## Proteome of human interventricular septum myocardium from patients with hypertrophic cardiomyopathy [1-388 of 5444]

Hypertrophic cardiomyopathy is an inherited heart muscle disease in which the left ventricular wall, often the septum, thickens abnormally, and some patients need surgical septal myectomy. The tissue removed during that operation was snap-frozen and its proteins were profiled by label-free data-independent acquisition mass spectrometry. The patients differed in how much scar-like late gadolinium enhancement their hearts showed on cardiac MRI, and the samples are pooled here to describe what the diseased septum contains.

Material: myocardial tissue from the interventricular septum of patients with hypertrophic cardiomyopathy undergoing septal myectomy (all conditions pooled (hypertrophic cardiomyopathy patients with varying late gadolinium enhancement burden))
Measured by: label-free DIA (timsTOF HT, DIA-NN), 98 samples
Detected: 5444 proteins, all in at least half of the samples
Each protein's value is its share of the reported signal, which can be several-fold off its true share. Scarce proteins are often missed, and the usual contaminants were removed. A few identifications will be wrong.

MYL3 [P08590]: 48000 ppm; ACTA1 [P68133]: 35000 ppm; MYH7 [P12883]: 27000 ppm; MYL2 [P10916]: 23000 ppm; MB [P02144]: 20000 ppm; TPM1 [P09493]: 16000 ppm; ALB [P02768]: 12000 ppm; DES [P17661]: 9800 ppm; ATP5F1B [P06576]: 9800 ppm; SLC25A4 [P12235]: 9300 ppm; TNNT2 [P45379]: 9200 ppm; FABP3 [P05413]: 8400 ppm; ACTN2 [P35609]: 8400 ppm; TNNI3 [P19429]: 8000 ppm; COX4I1 [P13073]: 7600 ppm; CKMT2 [P17540]: 7500 ppm; TNNC1 [P63316]: 6300 ppm; H2AC21 [Q8IUE6]: 6300 ppm; ATP5F1A [P25705]: 6000 ppm; SLC25A3 [Q00325]: 5800 ppm; CRYAB [P02511]: 5400 ppm; GAPD [Q5ZEY3]: 5200 ppm; MYBPC3 [Q14896]: 5000 ppm; MYL5 [Q02045]: 5000 ppm; H2BC18 [Q5QNW6]: 4700 ppm; CS [O75390]: 4700 ppm; ACTN4 [O43707]: 4700 ppm; MDH1 [P40925]: 4700 ppm.
MDH2 [P40926]: 4600 ppm; CYCS [P99999]: 4600 ppm; COX5A [P20674]: 4500 ppm; COX2 [A0A6B9RAE1]: 4400 ppm; HSPB1 [P04792]: 4300 ppm; CKM [P06732]: 4100 ppm; LDB3 [O75112]: 4100 ppm; COX5B [P10606]: 3800 ppm; FLNC [Q14315]: 3500 ppm; ATP5PD [O75947]: 3500 ppm; COX6C [P09669]: 3300 ppm; IDH2 [P48735]: 3300 ppm; ALDOA [P04075]: 3200 ppm; ACO2 [Q99798]: 3000 ppm; NDUFA4 [O00483]: 2900 ppm; COX6B1 [P14854]: 2900 ppm; CYC1 [P08574]: 2900 ppm; TTN [Q8WZ42]: 2900 ppm; FHL1 [Q13642]: 2900 ppm; HBB [P68871]: 2800 ppm; PLN [P26678]: 2800 ppm; UQCRQ [O14949]: 2700 ppm; RPS27A [P62979]: 2700 ppm; H1-2 [P16403]: 2700 ppm; HBA1 [P69905]: 2600 ppm; DLD [P09622]: 2600 ppm; CSRP3 [P50461]: 2600 ppm; GOT2 [P00505]: 2500 ppm.
LGALS1 [P09382]: 2500 ppm; SORBS2 [O94875]: 2500 ppm; cDNA FLJ34383 fis, clone HCHON1000015, highly similar to Four and a half LIM domains protein 1 (B3KRI9): 2400 ppm; PRDX3 [P30048]: 2400 ppm; GAPDH [P04406]: 2400 ppm; ACTC1 [P68032]: 2300 ppm; ACADVL [P49748]: 2300 ppm; HADHB [P55084]: 2300 ppm; EEF1A2 [Q05639]: 2300 ppm; LDHB [P07195]: 2300 ppm; COX7C [P15954]: 2200 ppm; H4C1 [P62805]: 2200 ppm; TUBA4A [P68366]: 2200 ppm; ATP5PO [P48047]: 2200 ppm; NNT [Q13423]: 2200 ppm; UQCRC1 [P31930]: 2200 ppm; UQCRFS1 [P47985]: 2200 ppm; HSPA8 [P11142]: 2200 ppm; H2AC7 [P20671]: 2100 ppm; MYL4 [P12829]: 2100 ppm; SOD2 [P04179]: 2000 ppm; S100A1 [P23297]: 2000 ppm; HSPB6 [O14558]: 2000 ppm; ATP5MG [O75964]: 2000 ppm; VDAC1 [P21796]: 2000 ppm; ATP5ME [P56385]: 2000 ppm; ATP5PB [P24539]: 2000 ppm; MYH6 [P13533]: 2000 ppm.
PSAP [P07602]: 2000 ppm; IGHG2 [P01859]: 2000 ppm; HADHA [P40939]: 1900 ppm; IGK@ [Q6P5S8]: 1900 ppm; ATP5F1D [P30049]: 1900 ppm; H3-7 [Q5TEC6]: 1900 ppm; VIM [P08670]: 1900 ppm; VDAC2 [P45880]: 1900 ppm; UQCRC2 [P22695]: 1900 ppm; CASQ2 [O14958]: 1900 ppm; HADH [Q16836]: 1800 ppm; PGAM2 [P15259]: 1800 ppm; TPI1 [P60174]: 1800 ppm; DECR1 [Q16698]: 1800 ppm; ACAT1 [P24752]: 1800 ppm; ACTB [P60709]: 1700 ppm; UQCRB [P14927]: 1700 ppm; IPO7 [O95373]: 1700 ppm; FH [P07954]: 1600 ppm; FHL2 [Q14192]: 1600 ppm; OGDH [Q02218]: 1600 ppm; PKM [P14618]: 1600 ppm; DLAT [P10515]: 1600 ppm; DLST [P36957]: 1600 ppm; ATP5IF1 [Q9UII2]: 1600 ppm; SDHA [P31040]: 1600 ppm; ATP5MF [P56134]: 1600 ppm; NDUFA8 [P51970]: 1500 ppm.
PEBP1 [P30086]: 1500 ppm; ATP5F1C [P36542]: 1500 ppm; GOT1 [P17174]: 1500 ppm; NDUFA9 [Q16795]: 1500 ppm; UQCRH [P07919]: 1500 ppm; PDLIM5 [Q96HC4]: 1500 ppm; AHNAK [Q09666]: 1500 ppm; TUBB [P07437]: 1400 ppm; COL6A3 [P12111]: 1400 ppm; PGK1 [P00558]: 1400 ppm; PDHA1 [P08559]: 1400 ppm; NDUFV1 [P49821]: 1400 ppm; ETFA [P13804]: 1400 ppm; ATP5PF [P18859]: 1300 ppm; H3-3A [P84243]: 1300 ppm; ATP5MJ [P56378]: 1300 ppm; HSPE1 [P61604]: 1300 ppm; NDUFB10 [O96000]: 1300 ppm; ETFB [P38117]: 1300 ppm; COL6A1 [P12109]: 1300 ppm; HSPA5 [P11021]: 1300 ppm; ATP8 [A0A344AJ71]: 1300 ppm; GSN [P06396]: 1300 ppm; ENO3 [P13929]: 1300 ppm; IMMT [Q16891]: 1300 ppm; PDHB [P11177]: 1300 ppm; YWHAZ [P63104]: 1300 ppm; PYGB [P11216]: 1300 ppm.
ACADM [P11310]: 1300 ppm; GSTO1 [P78417]: 1300 ppm; HSPA1A/HSPA1B [P0DMV8]: 1200 ppm; MYL6 [P60660]: 1200 ppm; TPM4 [P67936]: 1200 ppm; DNAJC10 [Q8IXB1]: 1200 ppm; NDUFS1 [P28331]: 1200 ppm; CYB5R3 [P00387]: 1200 ppm; ECH1 [Q13011]: 1200 ppm; HSPD1 [P10809]: 1200 ppm; LUM [P51884]: 1200 ppm; MAOB [P27338]: 1200 ppm; MYOM2 [P54296]: 1200 ppm; IGL@ [Q8N355]: 1200 ppm; MYOM1 [P52179]: 1200 ppm; DIABLO [Q9NR28]: 1100 ppm; COL1A2 [P08123]: 1100 ppm; VCL [P18206]: 1100 ppm; NDUFB2 [O95178]: 1100 ppm; ATP2A2 [P16615]: 1100 ppm; PRDX2 [P32119]: 1100 ppm; NDUFV2 [P19404]: 1100 ppm; FLNA [P21333]: 1100 ppm; MYOZ2 [Q9NPC6]: 1100 ppm; S100A6 [P06703]: 1100 ppm; BGN [P21810]: 1100 ppm; NDUFA13 [Q9P0J0]: 1100 ppm; HSPB7 [Q9UBY9]: 1100 ppm.
TGM2 [P21980]: 1100 ppm; CFL2 [Q9Y281]: 1100 ppm; PRDX1 [Q06830]: 1100 ppm; VDAC3 [Q9Y277]: 1000 ppm; HSP90AB1 [P08238]: 1000 ppm; NDUFC2 [O95298]: 1000 ppm; SUCLG1 [P53597]: 1000 ppm; PTPN11 [Q06124]: 1000 ppm; OXCT1 [P55809]: 1000 ppm; NDUFS5 [O43920]: 1000 ppm; HSPG2 [P98160]: 1000 ppm; TPM2 [P07951]: 1000 ppm; SDHB [P21912]: 1000 ppm; AK1 [P00568]: 1000 ppm; DBI [P07108]: 990 ppm; GPI [P06744]: 980 ppm; NDUFS2 [O75306]: 980 ppm; ETFDH [Q16134]: 970 ppm; CISD1 [Q9NZ45]: 960 ppm; SLC25A12 [O75746]: 940 ppm; LMNA [P02545]: 940 ppm; ACAA2 [P42765]: 920 ppm; ARPC2 [O15144]: 920 ppm; SMYD1 [Q8NB12]: 910 ppm; TF [P02787]: 910 ppm; PPIA [P62937]: 900 ppm; CDH2 [P19022]: 870 ppm; COL6A2 [P12110]: 870 ppm.
PRDX5 [P30044]: 870 ppm; MAOA [P21397]: 870 ppm; FBN1 [P35555]: 870 ppm; SERPINA1 [P01009]: 860 ppm; NDUFA2 [O43678]: 840 ppm; NIPSNAP2 [O75323]: 840 ppm; MYH3 [P11055]: 840 ppm; CTSD [P07339]: 840 ppm; CYB5R1 [Q9UHQ9]: 840 ppm; YWHAG [P61981]: 830 ppm; NDUFB11 [Q9NX14]: 830 ppm; ENO1 [P06733]: 830 ppm; MYOM3 [Q5VTT5]: 830 ppm; PRELP [P51888]: 830 ppm; ACTN1 [P12814]: 820 ppm; GATD3 [P0DPI2]: 820 ppm; CPT1B [Q92523]: 820 ppm; Biognosys: 810 ppm; PARK7 [Q99497]: 810 ppm; YWHAE [P62258]: 800 ppm; CAVIN1 [Q6NZI2]: 800 ppm; TUFM [P49411]: 800 ppm; SYNPO2L [Q9H987]: 800 ppm; HRC [P23327]: 780 ppm; NDUFS6 [O75380]: 780 ppm; CD59 [P13987]: 770 ppm; HK1 [P19367]: 770 ppm; IDH3A [P50213]: 760 ppm.
PLEC [Q15149]: 760 ppm; ERO1A [Q96HE7]: 760 ppm; ECI1 [P42126]: 750 ppm; NDUFA12 [Q9UI09]: 750 ppm; ATP5F1E [P56381]: 750 ppm; NDUFS3 [O75489]: 750 ppm; CKB [P12277]: 740 ppm; HSPA9 [P38646]: 740 ppm; PHB1 [P35232]: 740 ppm; NACA [E9PAV3]: 730 ppm; NDUFS8 [O00217]: 730 ppm; NEBL [O76041]: 730 ppm; COL1A1 [P02452]: 730 ppm; USP14 [P54578]: 730 ppm; ATP5MK [Q96IX5]: 720 ppm; ALDH2 [P05091]: 710 ppm; NDUFB7 [P17568]: 710 ppm; COQ9 [O75208]: 700 ppm; FTH1 [P02794]: 700 ppm; KGD4 [P82909]: 700 ppm; NDUFB1 [O75438]: 700 ppm; SOD1 [P00441]: 690 ppm; NDUFA3 [O95167]: 690 ppm; TUBB2C [Q8IZ29]: 680 ppm; MT-CO1 [P00395]: 680 ppm; NDUFB3 [O43676]: 680 ppm; SLC25A5 [P05141]: 670 ppm; VTN [P04004]: 670 ppm.
PRDX6 [P30041]: 670 ppm; DNAH5 [Q8TE73]: 670 ppm; NDUFA7 [O95182]: 670 ppm; COX7B [P24311]: 670 ppm; TBC1D15 [Q8TC07]: 670 ppm; PGLS [O95336]: 660 ppm; PHB2 [Q99623]: 660 ppm; GPNMB [Q14956]: 650 ppm; AKR1B1 [P15121]: 640 ppm; UGP2 [Q16851]: 640 ppm; TUBB4A [P04350]: 640 ppm; NDUFA10 [O95299]: 630 ppm; HSP90AA1 [P07900]: 630 ppm; NDUFS7 [O75251]: 630 ppm; DCN [P07585]: 620 ppm; AIFM1 [O95831]: 620 ppm; CYP2U1 [Q7Z449]: 610 ppm; CAV1 [Q03135]: 610 ppm; SRL [Q86TD4]: 610 ppm; SPTAN1 [Q13813]: 610 ppm; SDHD [O14521]: 610 ppm, found in 97 of 98; ANXA5 [P08758]: 590 ppm; XIRP1 [Q702N8]: 590 ppm; NDUFAB1 [O14561]: 590 ppm; ACOT1 [Q86TX2]: 590 ppm; TRAP1 [Q12931]: 590 ppm; OGN [P20774]: 580 ppm; LAMC1 [P11047]: 570 ppm.
PKP2 [Q99959]: 570 ppm; SVIL [O95425]: 570 ppm; SUCLA2 [Q9P2R7]: 570 ppm; FAM162A [Q96A26]: 560 ppm; CD36 [P16671]: 560 ppm; ECHS1 [P30084]: 560 ppm; ANXA6 [P08133]: 560 ppm; SLMAP [Q14BN4]: 550 ppm; CHCHD3 [Q9NX63]: 550 ppm; AK2 [P54819]: 550 ppm; ASAH1 [Q13510]: 550 ppm; PGM5 [Q15124]: 540 ppm; AK3 [Q9UIJ7]: 540 ppm; SLC25A11 [Q02978]: 540 ppm; H2BC20P/H2BC19P [Q6DN03]: 540 ppm; SORBS1 [Q9BX66]: 540 ppm; NDUFS4 [O43181]: 530 ppm; TINAGL1 [Q9GZM7]: 530 ppm; NDUFA5 [Q16718]: 530 ppm; CRIP2 [P52943]: 530 ppm; TPP1 [O14773]: 530 ppm; AK4 [P27144]: 530 ppm; COX7A2 [P14406]: 520 ppm; TXN [P10599]: 510 ppm; PFKM [P08237]: 510 ppm; ANXA2 [P07355]: 510 ppm; NID2 [Q14112]: 510 ppm; LAMB2 [P55268]: 500 ppm.
EIF5A [P63241]: 500 ppm; OGDHL [Q9ULD0]: 500 ppm; EPB41L2 [O43491]: 490 ppm; HSPB8 [Q9UJY1]: 490 ppm; NES [P48681]: 490 ppm; NME1 [P15531]: 490 ppm; EEF2 [P13639]: 490 ppm; SLC25A6 [P12236]: 490 ppm; MYL9 [P24844]: 490 ppm; MICOS10 [Q5TGZ0]: 490 ppm; ATP1A3 [P13637]: 490 ppm; MGST3 [O14880]: 490 ppm; CALM1/CALM2/CALM3 [P0DP23]: 480 ppm; DYNLL2 [Q96FJ2]: 480 ppm; NAXE [Q8NCW5]: 480 ppm; SPTBN1 [Q01082]: 480 ppm; GLUD1 [P00367]: 480 ppm; PGM1 [P36871]: 480 ppm; SGCA [Q16586]: 480 ppm; NDUFB4 [O95168]: 470 ppm; cDNA FLJ54018, highly similar to PDZ and LIM domain protein 5 (B7Z481): 470 ppm; PRKAR1A [P10644]: 470 ppm; NDUFB9 [Q9Y6M9]: 470 ppm; ME2 [P23368]: 470 ppm; CDC42BPA [Q5VT25]: 470 ppm; HPX [P02790]: 470 ppm; ALDH4A1 [P30038]: 470 ppm; NDUFA6 [P56556]: 460 ppm.
NDUFB6 [O95139]: 460 ppm; TUBA1C [Q9BQE3]: 460 ppm; ANKRD1 [Q15327]: 460 ppm; DSP [P15924]: 460 ppm; SUCLG2 [Q96I99]: 450 ppm; BSG [P35613]: 450 ppm; TCAP [O15273]: 450 ppm; COL4A1 [P02462]: 450 ppm; GYG1 [P46976]: 450 ppm; H1-0 [P07305]: 450 ppm; UFD1 [Q92890]: 450 ppm; ACSL1 [P33121]: 440 ppm; DAG1 [Q14118]: 440 ppm; COX7A1 [P24310]: 440 ppm; CANX [P27824]: 440 ppm; ND5 [H9RK52]: 440 ppm; ARF3/ARF1 [P61204]: 440 ppm; VCP [P55072]: 440 ppm; APOA1 [P02647]: 440 ppm; ORM2 [P19652]: 440 ppm; PGAM1 [P18669]: 440 ppm; PFN1 [P07737]: 440 ppm; CA3 [P07451]: 430 ppm; OBSCN [Q5VST9]: 430 ppm; PDLIM3 [Q53GG5]: 430 ppm; PDHX [O00330]: 430 ppm; SYNM [O15061]: 430 ppm; CTNNB1 [P35222]: 420 ppm.
PDLIM1 [O00151]: 420 ppm; GSTP1 [P09211]: 420 ppm; GYS1 [P13807]: 420 ppm; ABLIM1 [O14639]: 420 ppm; ARL6IP5 [O75915]: 420 ppm; WDR1 [O75083]: 420 ppm; EHD2 [Q9NZN4]: 410 ppm; SLITRK4 [Q8IW52]: 410 ppm; NID1 [P14543]: 410 ppm; NDUFV3 [P56181]: 410 ppm; TPM3 [P06753]: 410 ppm; EZR [P15311]: 410 ppm; UQCR10 [Q9UDW1]: 400 ppm; DGLUCY [Q7Z3D6]: 400 ppm; JUP [P14923]: 400 ppm; RPS18 [P62269]: 400 ppm; PPL [O60437]: 400 ppm; PDIA3 [P30101]: 400 ppm; NCAM1 [P13591]: 400 ppm; CRYM [Q14894]: 400 ppm; ARHGAP45 [Q92619]: 400 ppm, found in 90 of 98; TAGLN [Q01995]: 390 ppm; ALDH6A1 [Q02252]: 390 ppm; MPC2 [O95563]: 390 ppm.

The most abundant proteins are the ventricular sarcomere (beta-myosin heavy chain MYH7, the ventricular light chains MYL3 and MYL2, and cardiac troponins T, I and C), together with myoglobin and many oxidative phosphorylation and creatine kinase shuttle proteins, as expected for highly aerobic cardiac muscle. Skeletal alpha-actin ACTA1 ranks high; it is known to rise in hypertrophied human heart, but it shares most peptides with cardiac actin, so its level partly reflects that ambiguity. Albumin and hemoglobin come from blood retained in the resected tissue.